# Caenorhabditis elegans sfxn-1.5 – Sideroflexin

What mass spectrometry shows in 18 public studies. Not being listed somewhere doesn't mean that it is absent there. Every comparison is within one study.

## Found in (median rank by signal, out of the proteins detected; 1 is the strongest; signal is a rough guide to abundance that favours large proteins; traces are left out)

* intestine — rank 980 of 2100 (1 study)
* young adult — rank 1800 of 5200 (2 studies, 1100 to 2500)
* whole body — rank 1900 of 5100 (4 studies, 1200 to 2900)
* larva — rank 1500 of 3300 (1 study)
* whole animal — rank 2100 of 5000 (3 studies, 1700 to 2200)
* whole organism — rank 2000 of 4500 (5 studies, 920 to 2700)

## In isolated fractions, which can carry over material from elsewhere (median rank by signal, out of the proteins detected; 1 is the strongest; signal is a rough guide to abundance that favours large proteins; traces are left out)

* whole animal, polysomes — rank 870 of 2900 (1 study)
* whole animal, insoluble fraction — rank 1100 of 3900 (1 study)

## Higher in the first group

* L3 larvae (exiting dauer) vs dauer larvae [whole daf-2(e1370) mutant Caenorhabditis elegans larvae]: 5.6x (n=3)

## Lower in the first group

* adult day 10 vs adult day 5 [single whole adult Caenorhabditis elegans worms]: 1.7x (n=10)
* day 5 vs day 1 of adulthood, wild type [whole adult C. elegans worms]: 1.7x (n=4)

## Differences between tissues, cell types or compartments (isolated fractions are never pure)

* gonad vs intestine, tissue pooled from five worms [Caenorhabditis elegans]: 19x lower (n=4)
* gonad vs intestine [Caenorhabditis elegans]: 8.9x lower (n=3)